== Long-term high-dose brequinar and the proteome of human PaTu-8902 pancreatic adenocarcinoma cells (rows 1–448 of 3138) ==

PaTu-8902 cells, derived from a human pancreatic ductal adenocarcinoma, were grown for seven days with 5 µM brequinar or DMSO. Brequinar inhibits dihydroorotate dehydrogenase, the step of de novo pyrimidine synthesis coupled to the mitochondrial electron transport chain. Sustained inhibition depletes UMP, CTP and dTTP.

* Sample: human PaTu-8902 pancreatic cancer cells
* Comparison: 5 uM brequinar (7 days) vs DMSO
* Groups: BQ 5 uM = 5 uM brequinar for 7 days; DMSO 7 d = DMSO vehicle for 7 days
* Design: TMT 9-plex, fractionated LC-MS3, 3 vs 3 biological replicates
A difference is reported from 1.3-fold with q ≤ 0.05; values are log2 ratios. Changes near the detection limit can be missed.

Of 6649 proteins compared, 1511 were higher and 1627 lower in “BQ 5 uM” than in “DMSO 7 d”.

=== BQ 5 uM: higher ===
gene	log2 fold change
SYTL5	+4.4
MUC13	+4.2
PTGES	+3.9
DHRS9	+3.9
HLA-DRA	+3.6
NMES1	+3.6
HLA-DRB1	+3.6
HLA-B	+3.2
S100P	+3.2
CHST3	+3.0
CD55	+2.8
MELTF	+2.8
LGALS9C	+2.8
CLIC5	+2.7
TXNIP	+2.7
UPK2	+2.5
HLA-DQB1	+2.5
SLC2A3	+2.5
ICAM1	+2.4
FOSB	+2.4
AREG	+2.4
FAM83A	+2.3
NOL3	+2.3
PAPSS2	+2.2
SERPINB5	+2.1
HLA-F	+2.1
COL12A1	+2.1
AKAP12	+2.1
LCP1	+2.1
OAS2	+2.1
TAP1	+2.0
FA2H	+2.0
RAB27B	+2.0
PSMB9	+2.0
CSGALNACT2	+2.0
ARID3B	+2.0
CD99	+2.0
MYH15	+2.0
PPL	+1.9
CAPN5	+1.9
APOBEC3B	+1.9
ANLN	+1.9
CD109	+1.9
TIMM8B	+1.9
CKAP2	+1.9
RDH10	+1.9
A2ML1	+1.8
ANXA9	+1.8
SLC25A35	+1.8
EFNB2	+1.8
NXN	+1.8
PLAUR	+1.8
SH3BGRL2	+1.8
EPB41L1	+1.8
ANXA4	+1.7
SCEL	+1.7
SAMHD1	+1.7
TDRD7	+1.7
NANS	+1.7
APOL3	+1.7
APOBEC3F	+1.7
TAP2	+1.7
UPP1	+1.7
PRSS22	+1.7
TMEM205	+1.7
TIMM9	+1.7
SAMD9	+1.7
PANX1	+1.7
PGAP1	+1.6
ALPG	+1.6
SQOR	+1.6
GSN	+1.6
CEBPB	+1.6
GDPD3	+1.6
IFRD1	+1.6
GDPD1	+1.6
PNPLA8	+1.6
RRN3	+1.6
EPS8	+1.6
UGDH	+1.6
BSPRY	+1.6
MAN2B2	+1.6
TSTD1	+1.6
MLYCD	+1.6
OSGEP	+1.5
LCN2	+1.5
FAM50A	+1.5
S100A11	+1.5
SCLY	+1.5
NEU1	+1.5
POLB	+1.5
JCAD	+1.5
ABCC5	+1.5
DCXR	+1.5
WRNIP1	+1.5
IDH2	+1.5
DIS3	+1.5
PROCR	+1.5
LTBP3	+1.5
PHLDB3	+1.5
DPY30	+1.5
SLC26A2	+1.5
ACOT2	+1.5
ISG15	+1.5
GRAMD2B	+1.5
RNASET2	+1.5
DBR1	+1.4
SIRT1	+1.4
CTH	+1.4
PSMB8	+1.4
CHEK2	+1.4
GATM	+1.4
RMDN2	+1.4
CAPG	+1.4
USP11	+1.4
GPRC5A	+1.4
DHRS3	+1.4
NAMPT	+1.4
ATP23	+1.4
RECQL	+1.4
MX2	+1.4
C3	+1.4
VAT1	+1.4
GAA	+1.4
ANXA1	+1.4
MAN2B1	+1.4
GDA	+1.4
MASTL	+1.4
NPEPL1	+1.4
REEP3	+1.4
SERPINB8	+1.4
LIG4	+1.3
SERAC1	+1.3
ANP32E	+1.3
UBA2	+1.3
NR3C1	+1.3
CHST4	+1.3
PRDX5	+1.3
TAPBP	+1.3
CTSV	+1.3
KRT19	+1.3
ERAP1	+1.3
CASP9	+1.3
EVPL	+1.3
P2RX4	+1.3
TST	+1.3
LAGE3	+1.3
DHRS7B	+1.3
DHTKD1	+1.3
ZNF503	+1.3
AKAP5	+1.3
ADAM28	+1.3
C5orf22	+1.3
MXRA7	+1.3
PHLDB2	+1.3
FRK	+1.3
DCPS	+1.3
CMAS	+1.3
CFAP100	+1.3
SLC66A3	+1.3
SERPINB1	+1.3
BMP4	+1.3
STBD1	+1.3
UBXN7	+1.3
SAE1	+1.3
PTGR2	+1.3
CKAP2L	+1.3
ALDH4A1	+1.3
SHFL	+1.3
VGLL4	+1.3
SPAG7	+1.3
LIMA1	+1.3
TP53RK	+1.3
MIX23	+1.3
STIM1	+1.2
NFKB2	+1.2
DNAJB2	+1.2
DOCK6	+1.2
RPRD1B	+1.2
BHLHE41	+1.2
C4A	+1.2
PPP1R3F	+1.2
FN3K	+1.2
MAT2B	+1.2
NRP1	+1.2
SLC25A4	+1.2
ATL2	+1.2
DFFA	+1.2
ATP5PF	+1.2
CCBL1	+1.2
SMPDL3B	+1.2
MBNL2	+1.2
GK	+1.2
CUTA	+1.2
OGFOD1	+1.2
ERO1A	+1.2
GTF2A2	+1.2
LMO7	+1.2
TPP1	+1.2
CTSA	+1.2
SEPHS1	+1.2
RBMXL1	+1.2
TCEA1	+1.2
ADPRS	+1.2
EDC4	+1.2
CEMIP2	+1.2
PLEKHB1	+1.2
ACAA1	+1.2
SLC12A4	+1.2
SLC25A19	+1.2
SPTLC3	+1.2
CD44	+1.2
OGFR	+1.2
NEURL3	+1.2
DNAJC9	+1.2
KBTBD11	+1.2
LGALS9	+1.2
GTSE1	+1.2
NNMT	+1.2
S100A14	+1.2
CISD2	+1.2
ALDH3B1	+1.2
HMGN4	+1.2
RELB	+1.2

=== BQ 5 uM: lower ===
gene	log2 fold change
NSA2	-3.5
SCD	-3.3
EEF2K	-3.0
RSL1D1	-2.9
PDCD11	-2.9
GAS6	-2.8
UTP14A	-2.8
NOL6	-2.8
SPOUT1	-2.8
MT2A	-2.7
SURF6	-2.7
PCSK9	-2.6
RRP7A	-2.6
DDX54	-2.6
FAM120B	-2.6
FSAF1	-2.6
H1-2	-2.5
SLC35F3	-2.5
WDR46	-2.5
COL18A1	-2.4
TYMS	-2.4
CARD11	-2.4
UTP18	-2.3
SLX9	-2.3
RBM28	-2.3
ZCCHC9	-2.3
FAR1	-2.3
TNFRSF6B	-2.2
SEC14L1	-2.2
UTP11	-2.2
NIFK	-2.2
RPL7L1	-2.2
PNO1	-2.2
NOC4L	-2.1
TCF25	-2.1
NUDCD3	-2.1
PCDH7	-2.1
FDFT1	-2.1
MYBBP1A	-2.1
MTHFD2	-2.1
SLC19A1	-2.1
EBNA1BP2	-2.1
UTP20	-2.1
NOP53	-2.0
DDX52	-2.0
ATAD2	-2.0
NOP14	-2.0
CDKN2A	-2.0
RIOK2	-2.0
DNAJC21	-2.0
FAR2	-2.0
CHLSN	-2.0
BMS1	-1.9
IMP3	-1.9
RRP36	-1.9
NOP9	-1.9
NOM1	-1.9
EDF1	-1.9
CCDC137	-1.9
TNS3	-1.9
TRPC4AP	-1.9
GNL3	-1.9
SLC6A6	-1.9
NAA40	-1.9
PPAN	-1.9
RXRA	-1.9
KLHDC4	-1.9
CCDC59	-1.9
UTP6	-1.9
PRKAR1B	-1.8
RRP12	-1.8
PUM3	-1.8
CRIP1	-1.8
RRM1	-1.8
MT1E	-1.8
NOP16	-1.8
RSL24D1	-1.8
ASNS	-1.8
NACA	-1.8
SLC38A10	-1.8
UVSSA	-1.8
DCAF13	-1.8
IMP4	-1.8
SMYD3	-1.8
BTF3	-1.7
PHLDB1	-1.7
RBM19	-1.7
RCL1	-1.7
CHAF1A	-1.7
H1-4	-1.7
UTP23	-1.7
RRP15	-1.7
RPF2	-1.7
CETN2	-1.7
GTPBP4	-1.7
CNBP	-1.7
HMGCS1	-1.7
TGFBR3	-1.7
FASN	-1.7
TBCA	-1.7
SH3GL1	-1.7
RRS1	-1.7
CRIM1	-1.7
BRIX1	-1.7
BIN1	-1.6
ZC3H3	-1.6
MPHOSPH10	-1.6
DPYD	-1.6
GRK2	-1.6
ELP4	-1.6
XPNPEP3	-1.6
DTX4	-1.6
CIRBP	-1.6
SUN2	-1.6
TNRC6A	-1.6
KCTD5	-1.6
UCKL1	-1.6
TCAF1	-1.6
RPL38	-1.6
MAK16	-1.6
AMPD2	-1.6
PLXNA1	-1.6
DNTTIP2	-1.6
PRKACA	-1.6
PWP1	-1.6
ORC1	-1.6
POLR1B	-1.6
SRFBP1	-1.5
BYSL	-1.5
RPF1	-1.5
WDR36	-1.5
LCMT2	-1.5
ARHGAP18	-1.5
DDX31	-1.5
DDX49	-1.5
DDX56	-1.5
LTV1	-1.5
NOL7	-1.5
MTSS2	-1.5
HECTD1	-1.5
LRPAP1	-1.5
CHD7	-1.5
PLXND1	-1.5
UTP3	-1.5
NCOA4	-1.5
DNAAF5	-1.5
UTP25	-1.5
PWP2	-1.5
ARRDC1	-1.5
RPS16	-1.5
HELLS	-1.5
RPS18	-1.5
SPINT2	-1.5
GALNT10	-1.5
RPS11	-1.5
DDX27	-1.5
CMIP	-1.5
ODF2	-1.5
LRP8	-1.5
CETN3	-1.5
MECOM	-1.4
CAPN15	-1.4
PLPP3	-1.4
NSD2	-1.4
NECTIN1	-1.4
ASTE1	-1.4
RPL6	-1.4
RPL4	-1.4
RPL31	-1.4
ARVCF	-1.4
SEMA4D	-1.4
TRIM26	-1.4
RPS25	-1.4
CDV3	-1.4
GNB2L1	-1.4
RPL28	-1.4
EEF1A1	-1.4
PAK1IP1	-1.4
ITGA3	-1.4
RPS6	-1.4
RAP1GDS1	-1.4
ATAD5	-1.4
RPL7	-1.4
HSP90AB1	-1.4
REXO4	-1.4
ZNF280D	-1.4
RPS17	-1.4
RPS24	-1.4
RPL18A	-1.4
RPS28	-1.4
TGM2	-1.4
RPL13A	-1.4
ARFRP1	-1.4
RPS13	-1.4
THUMPD3	-1.4
RPS15A	-1.3
H1-5	-1.3
DDX18	-1.3
NQO1	-1.3
RNF19B	-1.3
ECD	-1.3
IQGAP3	-1.3
ATP2C2	-1.3
NAAA	-1.3
LAMA5	-1.3
NT5DC2	-1.3
FBXL2	-1.3
ERBB3	-1.3
PSRC1	-1.3
RPL27A	-1.3
FURIN	-1.3
KLHDC3	-1.3
CDC123	-1.3
DDX24	-1.3
UNC13D	-1.3
WBP2	-1.3
XPC	-1.3
RPS23	-1.3
ARRB1	-1.3
RPS3	-1.3
OMA1	-1.3
RPS4X	-1.3
SYNJ2	-1.3
RPL7A	-1.3

Several epithelial and secretory proteins rise strongly, among them SYTL5, mucin-13, PTGES, DHRS9, S100P and uroplakin-2. HLA-DR and HLA-B and the glucose-responsive TXNIP also increase. Among decreases, NSA2 and other rRNA processing factors, SCD, EEF2K and thymidylate synthase fall five- to eleven-fold. Treated cultures proliferate more slowly, so differences in growth state and density likely contribute alongside direct pyrimidine starvation.